Fam213a – Redox-regulatory protein FAM213A in Rattus norvegicus

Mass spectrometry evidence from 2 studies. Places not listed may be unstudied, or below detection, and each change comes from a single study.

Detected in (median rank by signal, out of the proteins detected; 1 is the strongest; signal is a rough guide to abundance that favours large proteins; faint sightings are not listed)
- spermatids [no. 160 of 4200 (1 study)]
- spermatocytes [no. 190 of 4300 (1 study)]
- Sertoli cells [no. 320 of 4400 (1 study)]
- left atrium [no. 2900 of 5600 (1 study)]
- right atrium [no. 3000 of 5700 (1 study)]
- left ventricle [no. 3500 of 5400 (1 study)]